# Proteome remodelling in mouse lymph node B cells activated in culture compared with freshly isolated naive cells [1-298 of 4175]

Naive B cells from mouse lymph nodes were compared fresh and after activation in culture through the B cell receptor, CD40 and the IL-4 receptor. This combination mimics antigen encounter with T cell help and drives B cells to grow several-fold in protein mass before dividing. The comparison therefore reflects both immune activation and the move from the lymph node into culture.

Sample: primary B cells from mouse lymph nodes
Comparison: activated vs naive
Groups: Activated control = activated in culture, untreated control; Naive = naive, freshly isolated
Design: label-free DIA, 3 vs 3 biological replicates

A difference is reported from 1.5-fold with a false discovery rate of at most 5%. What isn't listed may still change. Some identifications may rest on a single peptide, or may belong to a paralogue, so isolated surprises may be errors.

Of 6706 proteins compared, 2245 were higher and 1930 lower in “Activated control” than in “Naive”.

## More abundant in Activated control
Uhrf1 (E3 ubiquitin-protein ligase UHRF1): 280x; Cd83 (CD83 antigen): 120x; Hmgcs1 (Hydroxymethylglutaryl-CoA synthase, cytoplasmic): 83x; Mreg (Melanoregulin): 82x; Timeless (Protein timeless homolog): 64x; Pkib (cAMP-dependent protein kinase inhibitor beta): 63x; Ankrd52 (Serine/threonine-protein phosphatase 6 regulatory ankyrin repeat subunit C): 58x; Samsn1 (SAM domain-containing protein SAMSN-1): 55x; Cox7a2 (Cytochrome c oxidase subunit 7A2, mitochondrial): 51x; Tfap4 (Q8BHLH domain-containing protein): 45x; Dhdds (Dehydrodolichyl diphosphate synthase complex subunit Dhdds): 44x; Dhcr24 (Delta(24)-sterol reductase): 44x; Pls3 (Plastin-3): 40x; Cyp51a1 (Lanosterol 14-alpha demethylase): 39x; Pex19 (Peroxisomal biogenesis factor 19): 37x.
Marcks (Myristoylated alanine-rich C-kinase substrate): 35x; Myh14 (Myosin-14): 34x; Pde4dip (Myomegalin): 30x; Hells (Lymphocyte-specific helicase): 29x; Ercc6l (DNA excision repair protein ERCC-6-like): 29x; Timm8a1 (Mitochondrial import inner membrane translocase subunit Tim8 A): 27x; Cdca7 (Cell division cycle-associated protein 7): 26x; Sdhaf2 (Succinate dehydrogenase assembly factor 2, mitochondrial): 25x; Slc16a1 (Monocarboxylate transporter 1): 23x; Egr2 (E3 SUMO-protein ligase EGR2): 23x; Prmt7 (Protein arginine N-methyltransferase 7): 21x; Urm1 (Ubiquitin-related modifier 1): 21x; Pnkd (Probable thioesterase PNKD): 21x; Iap (IgE-binding protein): 21x; Ttc39b (Tetratricopeptide repeat protein 39B): 21x.
Slc7a5 (Large neutral amino acids transporter small subunit 1): 20x; Tmem131 (Transmembrane protein 131): 20x; Glce (D-glucuronyl C5-epimerase): 20x; Shq1 (Protein SHQ1 homolog): 20x; Hook1 (Protein Hook homolog 1): 20x; Pmf1 (Polyamine-modulated factor 1): 19x; Armc5 (Armadillo repeat-containing protein 5): 19x; Itm2b (Integral membrane protein 2B): 19x; Vhl (von Hippel-Lindau disease tumor suppressor): 19x; Desi1 (Desumoylating isopeptidase 1): 19x; Abcc4 (ATP-binding cassette sub-family C member 4): 18x; Mrpl42 (Large ribosomal subunit protein mL42): 18x; Dohh (Deoxyhypusine hydroxylase): 17x; Junb (Transcription factor JunB): 17x; Abl2 (Tyrosine-protein kinase ABL2): 17x.
Rnf168 (E3 ubiquitin-protein ligase RNF168): 17x; Dpy30 (Protein dpy-30 homolog): 17x; Trub2 (Pseudouridylate synthase TRUB2, mitochondrial): 17x; Ubl3 (Ubiquitin-like protein 3): 17x; Kdelr2 (ER lumen protein-retaining receptor 2): 17x; Hk2 (Hexokinase-2): 17x; Ralbp1 (RalA-binding protein 1): 16x; Tfdp1 (Transcription factor Dp-1): 16x; Cd86 (T-lymphocyte activation antigen CD86): 16x; Larp4 (La-related protein 4): 16x; Slc12a2 (Solute carrier family 12 member 2): 16x; Xylt1 (Xylosyltransferase 1): 16x; Lss (Lanosterol synthase): 16x; Rplp1 (Large ribosomal subunit protein P1): 16x; Cdk4 (Cyclin-dependent kinase 4): 15x.
Antkmt (Adenine nucleotide translocase lysine N-methyltransferase): 15x; Tfrc (Transferrin receptor protein 1): 15x; Cluh (Clustered mitochondria protein homolog): 15x; Acbd6 (Acyl-CoA-binding domain-containing protein 6): 14x; Zbtb38 (Q3CtBP-interacting BTB zinc finger protein): 14x; Rbl1 (Retinoblastoma-like protein 1): 14x; Rap2b (Ras-related protein Rap-2b): 14x; Ltv1 (Protein LTV1 homolog): 13x; Cuedc2 (CUE domain-containing protein 2): 13x; Ciao2b (Cytosolic iron-sulfur assembly component 2B): 13x; Lamtor5 (Ragulator complex protein LAMTOR5): 13x; Sf3b5 (Splicing factor 3B subunit 5): 12x; Rrp1b (Ribosomal RNA processing protein 1 homolog B): 12x; Polg (DNA polymerase subunit gamma-1): 12x.

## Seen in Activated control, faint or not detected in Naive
Znrd2 (Protein ZNRD2): 3/3 replicates; Bcat1 (Branched-chain-amino-acid aminotransferase, cytosolic): 3/3 replicates; Mthfd2 (Bifunctional methylenetetrahydrofolate dehydrogenase/cyclohydrolase, mitochondrial): 3/3 replicates; Ube2t (Ubiquitin-conjugating enzyme E2 T): 3/3 replicates; Cdkn2aipnl (CDKN2AIP N-terminal-like protein): 3/3 replicates; Hmgcr (3-hydroxy-3-methylglutaryl-coenzyme A reductase): 3/3 replicates; Ttc12 (Tetratricopeptide repeat protein 12): 3/3 replicates; Sqle (Squalene monooxygenase): 3/3 replicates; Ahr (Aryl hydrocarbon receptor): 3/3 replicates; Ubxn8 (UBX domain-containing protein 8): 3/3 replicates; Otud5 (OTU domain-containing protein 5): 3/3 replicates; Plscr1 (Phospholipid scramblase 1): 3/3 replicates; Nfil3 (Nuclear factor interleukin-3-regulated protein): 3/3 replicates.
Pomp (Proteasome maturation protein): 3/3 replicates; Ung (Uracil-DNA glycosylase): 3/3 replicates; Fdft1 (Squalene synthase): 3/3 replicates; Casp4 (Caspase-4): 3/3 replicates; Znhit6 (Box C/D snoRNA protein 1): 3/3 replicates; Pole (DNA polymerase epsilon catalytic subunit A): 3/3 replicates; Ldlr (Low-density lipoprotein receptor): 3/3 replicates; Dctpp1 (dCTP pyrophosphatase 1): 3/3 replicates; Slbp (Histone RNA hairpin-binding protein): 3/3 replicates; Bcl2l1 (Bcl-2-like protein 1): 3/3 replicates; Cd69 (Early activation antigen CD69): 3/3 replicates; Asns (Asparagine synthetase [glutamine-hydrolyzing]): 3/3 replicates; Cd99 (CD99 antigen): 3/3 replicates.
Knop1 (Lysine-rich nucleolar protein 1): 3/3 replicates; Eef1akmt4-Ece2/Eef1akmt4 (EEF1AKMT4-ECE2 readthrough transcript protein): 3/3 replicates; Il2ra (Interleukin-2 receptor subunit alpha): 3/3 replicates; Pabir1 (P2R1A-PPP2R2A-interacting phosphatase regulator 1): 3/3 replicates; Kdm6b (Lysine-specific demethylase 6B): 3/3 replicates; Fem1b (Protein fem-1 homolog B): 3/3 replicates; Rex1bd (Required for excision 1-B domain-containing protein): 3/3 replicates; Phlpp1 (PH domain leucine-rich repeat-containing protein phosphatase 1): 3/3 replicates; Slc29a1 (Equilibrative nucleoside transporter 1): 3/3 replicates; Ndufab1 (Acyl carrier protein, mitochondrial): 3/3 replicates; Q9D7E4 (UPF0449 protein C19orf25 homolog): 3/3 replicates; Nsd2 (Histone-lysine N-methyltransferase NSD2): 3/3 replicates; Aldob (Fructose-bisphosphate aldolase B): 3/3 replicates.
Plch1 (1-phosphatidylinositol 4,5-bisphosphate phosphodiesterase eta-1): 3/3 replicates; Pmm1 (Phosphomannomutase 1): 3/3 replicates; Orc6 (Origin recognition complex subunit 6): 3/3 replicates; Timm8b (Mitochondrial import inner membrane translocase subunit Tim8 B): 3/3 replicates; Pole4 (DNA polymerase epsilon subunit 4): 3/3 replicates; Cdk1 (Cyclin-dependent kinase 1): 3/3 replicates; Fam193a (Protein FAM193A): 3/3 replicates; Triap1 (TP53-regulated inhibitor of apoptosis 1): 3/3 replicates; Ak6 (Adenylate kinase isoenzyme 6): 3/3 replicates; Slc38a2 (Sodium-coupled neutral amino acid symporter 2): 3/3 replicates; Chaf1b (Chromatin assembly factor 1 subunit B): 3/3 replicates; Chek1 (Serine/threonine-protein kinase Chk1): 3/3 replicates; Chaf1a (Chromatin assembly factor 1 subunit A): 3/3 replicates.
Pole2 (DNA polymerase epsilon subunit 2): 3/3 replicates; Mcfd2 (Multiple coagulation factor deficiency protein 2 homolog): 3/3 replicates; Epcam (Epithelial cell adhesion molecule): 3/3 replicates; Ndufa3 (NADH dehydrogenase [ubiquinone] 1 alpha subcomplex subunit 3): 3/3 replicates; Impact (Protein IMPACT): 3/3 replicates; Tsr3 (18S rRNA aminocarboxypropyltransferase): 3/3 replicates; Slc7a6 (Y+L amino acid transporter 2): 3/3 replicates; Usp1 (Ubiquitin carboxyl-terminal hydrolase 1): 3/3 replicates; Cdc45 (Cell division control protein 45 homolog): 3/3 replicates; Niban1 (Protein Niban 1): 3/3 replicates; P4ha1 (Prolyl 4-hydroxylase subunit alpha-1): 3/3 replicates; Nsun4 (5-cytosine rRNA methyltransferase NSUN4): 3/3 replicates; Ppard (Peroxisome proliferator-activated receptor delta): 3/3 replicates.
Twsg1 (Twisted gastrulation protein homolog 1): 3/3 replicates; Pycr1 (Pyrroline-5-carboxylate reductase 1, mitochondrial): 3/3 replicates; Chka (Choline kinase alpha): 3/3 replicates; Abcb6 (ATP-binding cassette sub-family B member 6): 3/3 replicates; Znhit2 (Zinc finger HIT domain-containing protein 2): 3/3 replicates; Tyms (Thymidylate synthase): 3/3 replicates; Pclaf (PCNA-associated factor): 3/3 replicates; Ndfip1 (NEDD4 family-interacting protein 1): 3/3 replicates; Nr4a3 (Nuclear receptor subfamily 4 group A member 3): 3/3 replicates; Ncbp2as2 (A0A0J9RIKEN cDNA 0610012G03 gene): 3/3 replicates.

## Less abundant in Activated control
Atp6v0c (V-type proton ATPase 16 kDa proteolipid subunit c): 82x; S100a4 (Protein S100-A4): 60x; Zfp41 (Zinc finger protein 41): 56x; Kmt5c (Histone-lysine N-methyltransferase KMT5C): 54x; Oas3 (2'-5'-oligoadenylate synthase 3): 45x; Syne2 (Nesprin-2): 38x; P01750 (Ig heavy chain V region 102): 37x; Ly6d (Lymphocyte antigen 6D): 36x; Ifit2 (Interferon-induced protein with tetratricopeptide repeats 2): 31x; Ifit3 (Interferon-induced protein with tetratricopeptide repeats 3): 28x; Cytip (Cytohesin-interacting protein): 25x; Slfn5 (Schlafen family member 5): 23x; Irf2 (Interferon regulatory factor 2): 23x; C2cd2l (Phospholipid transfer protein C2CD2L): 22x; Mov10 (Putative helicase MOV-10): 19x; Mtnd5 (NADH-ubiquinone oxidoreductase chain 5): 19x; Efr3a (Protein EFR3 homolog A): 18x; Nlrc4 (NLR family CARD domain-containing protein 4): 18x; Pdp1 ([Pyruvate dehydrogenase [acetyl-transferring]]-phosphatase 1, mitochondrial): 18x; Mtnd1 (NADH-ubiquinone oxidoreductase chain 1): 18x; Nsmce1 (Non-structural maintenance of chromosomes element 1 homolog): 18x.
Rnf169 (E3 ubiquitin-protein ligase RNF169): 18x; Nfyb (Nuclear transcription factor Y subunit beta): 18x; Eef2k (Eukaryotic elongation factor 2 kinase): 17x; Trmt11 (tRNA (guanine(10)-N(2))-methyltransferase TRMT11): 17x; Nhej1 (Non-homologous end-joining factor 1): 16x; Hck (Tyrosine-protein kinase HCK): 16x; Dennd5a (DENN domain-containing protein 5A): 16x; Arhgap18 (Rho GTPase-activating protein 18): 15x; Wdr13 (WD repeat-containing protein 13): 15x; Dgka (Diacylglycerol kinase alpha): 15x; Trim59 (Tripartite motif-containing protein 59): 14x; Snrnp35 (U11/U12 small nuclear ribonucleoprotein 35 kDa protein): 14x; Ghdc (GH3 domain-containing protein): 14x; Dennd6a (Protein DENND6A): 14x; Fry (Protein furry homolog): 14x; Phf1 (PHD finger protein 1): 14x; Mrps25 (Small ribosomal subunit protein mS25): 14x; Elof1 (Transcription elongation factor 1 homolog): 13x; Filip1l (Filamin A-interacting protein 1-like): 13x; Pik3c2b (E9Phosphatidylinositol-4-phosphate 3-kinase catalytic subunit type 2 beta): 13x; Fgd3 (FYVE, RhoGEF and PH domain-containing protein 3): 13x.
Hmgb3 (High mobility group protein B3): 12x; Gbp5 (Guanylate-binding protein 5): 12x; Hps1 (BLOC-3 complex member HPS1): 12x; Uqcrq (Cytochrome b-c1 complex subunit 8): 12x; Tmc5 (Transmembrane channel-like protein 5): 12x; Faah (Fatty-acid amide hydrolase 1): 12x; Dynlt1 (Dynein light chain Tctex-type 1): 12x; Nkap (NF-kappa-B-activating protein): 12x; Dcp1b (mRNA-decapping enzyme 1B): 11x; Rspry1 (RING finger and SPRY domain-containing protein 1): 11x; Rdh12 (Retinol dehydrogenase 12): 11x; Rpain (RPA-interacting protein): 11x; Prex1 (Phosphatidylinositol 3,4,5-trisphosphate-dependent Rac exchanger 1 protein): 11x; Q9CQ90 (Uncharacterized protein C9orf85 homolog): 11x; Ctsh (Pro-cathepsin H): 11x; H2ac21 (Histone H2A type 2-B): 11x; Inppl1 (Phosphatidylinositol 3,4,5-trisphosphate 5-phosphatase 2): 11x; Cdkn1b (Cyclin-dependent kinase inhibitor 1B): 10x; Hacl1 (2-hydroxyacyl-CoA lyase 1): 10x; Spi1 (Transcription factor PU.1): 10x; Serpinf1 (Pigment epithelium-derived factor): 10x.
Dop1a (Protein DOP1A): 9.9x; Zfp62 (Zinc finger protein 62): 9.9x; Hsh2d (Hematopoietic SH2 domain-containing protein): 9.8x; Card6 (E9Caspase recruitment domain family, member 6): 9.7x; Rubcnl (Protein associated with UVRAG as autophagy enhancer): 9.5x; Tubb6 (Tubulin beta-6 chain): 9.5x; Itgb7 (Integrin beta-7): 9.3x; Ets1 (Protein C-ets-1): 9.2x; Tab2 (TGF-beta-activated kinase 1 and MAP3K7-binding protein 2): 9.1x; Ptdss1 (Phosphatidylserine synthase 1): 9x; Rnf14 (E3 ubiquitin-protein ligase RNF14): 8.8x.

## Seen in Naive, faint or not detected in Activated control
H2ac20 (Histone H2A type 2-C): 3/3 replicates; B2m (Beta-2-microglobulin): 3/3 replicates; Slc39a8 (Metal cation symporter ZIP8): 3/3 replicates; Rgs18 (Regulator of G-protein signaling 18): 3/3 replicates; Tcp11l2 (T-complex protein 11-like protein 2): 3/3 replicates; Cd55 (Complement decay-accelerating factor, GPI-anchored): 3/3 replicates; H2ax (Histone H2AX): 3/3 replicates; Atp5if1 (ATPase inhibitor, mitochondrial): 3/3 replicates; Sell (L-selectin): 3/3 replicates; Eif3j1 (Eukaryotic translation initiation factor 3 subunit J-A): 3/3 replicates; Sap30l (Histone deacetylase complex subunit SAP30L): 3/3 replicates; Ifit1 (Antiviral innate immune response effector IFIT1): 3/3 replicates.
C1d (Nuclear nucleic acid-binding protein C1D): 3/3 replicates; Stard10 (START domain-containing protein 10): 3/3 replicates; Ces1d (Carboxylesterase 1D): 3/3 replicates; Mast4 (Microtubule-associated serine/threonine-protein kinase 4): 3/3 replicates; Cdc42se2 (CDC42 small effector protein 2): 3/3 replicates; Mbd4 (Methyl-CpG-binding domain protein 4): 3/3 replicates; Dap (Death-associated protein 1): 3/3 replicates; Hsd11b1 (11-beta-hydroxysteroid dehydrogenase 1): 3/3 replicates; Ighv3-6 (Ig heavy chain V region 3-6): 3/3 replicates; Myl11 (Myosin regulatory light chain 11): 3/3 replicates; Nudt18 (8-oxo-dGDP phosphatase NUDT18): 3/3 replicates; Ndufa1 (NADH dehydrogenase [ubiquinone] 1 alpha subcomplex subunit 1): 3/3 replicates.
Siglec1 (Sialoadhesin): 3/3 replicates; Dynlt3 (Dynein light chain Tctex-type 3): 3/3 replicates; Ncoa1 (Nuclear receptor coactivator 1): 3/3 replicates; Serf2 (Small EDRK-rich factor 2): 3/3 replicates; Pitpnc1 (Cytoplasmic phosphatidylinositol transfer protein 1): 3/3 replicates; Serpind1 (Heparin cofactor 2): 3/3 replicates; Gps2 (G protein pathway suppressor 2): 3/3 replicates; Abcg1 (ATP-binding cassette sub-family G member 1): 3/3 replicates; Scml4 (Sex comb on midleg-like protein 4): 3/3 replicates; Rflnb (Refilin-B): 3/3 replicates; Mgst3 (Glutathione S-transferase 3, mitochondrial): 3/3 replicates; Ccr6 (C-C chemokine receptor type 6): 3/3 replicates.
P01648 (Ig kappa chain V-V region HP 91A3): 3/3 replicates; Clu (Clusterin): 3/3 replicates; Cxcr5 (C-X-C chemokine receptor type 5): 3/3 replicates; Ltb (Lymphotoxin-beta): 3/3 replicates; P01636 (Ig kappa chain V-V region MOPC 149): 3/3 replicates; H2bc3 (Histone H2B type 1-B): 3/3 replicates; Cerk (Ceramide kinase): 3/3 replicates; Ankrd54 (Ankyrin repeat domain-containing protein 54): 3/3 replicates; Abhd17a (Alpha/beta hydrolase domain-containing protein 17A): 3/3 replicates; Accs (1-aminocyclopropane-1-carboxylate synthase-like protein 1): 3/3 replicates; Rpl37 (Large ribosomal subunit protein eL37): 3/3 replicates; Slc66a3 (Solute carrier family 66 member 3): 3/3 replicates.
Elk4 (ETS domain-containing protein Elk-4): 3/3 replicates; Crebrf (CREB3 regulatory factor): 3/3 replicates; Mgst1 (Microsomal glutathione S-transferase 1): 3/3 replicates; Slc25a45 (Solute carrier family 25 member 45): 3/3 replicates; Fam151b (Protein FAM151B): 3/3 replicates; Cryz (Quinone oxidoreductase): 3/3 replicates; Ppp6r2 (Serine/threonine-protein phosphatase 6 regulatory subunit 2): 3/3 replicates; Srf (Serum response factor): 3/3 replicates; Inpp4b (Type II inositol 3,4-bisphosphate 4-phosphatase): 3/3 replicates; Scamp4 (Secretory carrier-associated membrane protein 4): 3/3 replicates; P01804 (Ig heavy chain V-III region HPC76): 3/3 replicates; Tango2 (Transport and Golgi organization 2 homolog): 3/3 replicates.
Arid3b (AT-rich interactive domain-containing protein 3B): 3/3 replicates; Myl6b (Myosin light chain 6B): 3/3 replicates; Dusp28 (Dual specificity phosphatase 28): 3/3 replicates; Manba (Beta-mannosidase): 3/3 replicates; Pgghg (Protein-glucosylgalactosylhydroxylysine glucosidase): 3/3 replicates; Rnase6 (Ribonuclease K6): 3/3 replicates; H2-Q10 (H-2 class I histocompatibility antigen, Q10 alpha chain): 3/3 replicates; Rasa4 (Ras GTPase-activating protein 4): 3/3 replicates; Icoslg (ICOS ligand): 3/3 replicates; P01662 (Ig kappa chain V-III region ABPC 22/PC 9245): 3/3 replicates; Dxo (Decapping and exoribonuclease protein): 3/3 replicates; Gse1 (Genetic suppressor element 1): 3/3 replicates.
Rab39a (Ras-related protein Rab-39A): 3/3 replicates; Rab28 (Ras-related protein Rab-28): 3/3 replicates; Col18a1 (Collagen alpha-1(XVIII) chain): 3/3 replicates.

Cholesterol synthesis enzymes (Hmgcs1, Hmgcr, Sqle, Cyp51a1, Dhcr24) and one-carbon and amino acid metabolism enzymes (Mthfd2, Bcat1, Shmt1) rise with activation. So do the activation markers CD83 and Egr2 and DNA replication and maintenance factors such as Uhrf1, Hells and Timeless. Naive-cell proteins including L-selectin, S1pr4 and interferon-induced Ifit and Oas proteins are lower or not detected after activation.